vbp1 (Prefoldin subunit 3), Danio rerio [Q503D5]

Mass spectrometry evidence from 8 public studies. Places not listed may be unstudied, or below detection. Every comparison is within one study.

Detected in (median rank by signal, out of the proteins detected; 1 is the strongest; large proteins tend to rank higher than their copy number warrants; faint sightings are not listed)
endothelial cells [no. 660 of 2000 (1 study)]
embryo [no. 1100 of 3800 (1 study)]
larval trunk [no. 1700 of 5700 (1 study)]
larva [no. 840 of 1300 (1 study)]
sperm [no. 2100 of 4700 (1 study)]
liver [no. 2300 of 5200 (1 study)]
ventricle [no. 2300 of 5000 (1 study)]
atrium [no. 2400 of 5300 (1 study)]
PAC2 cells [no. 4300 of 6400 (1 study)]

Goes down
zebrafish PAC2 embryonic cell line cultured cells | day 18 (early stationary phase) vs day 7 (mid-exponential phase) | 1.6x (n=3)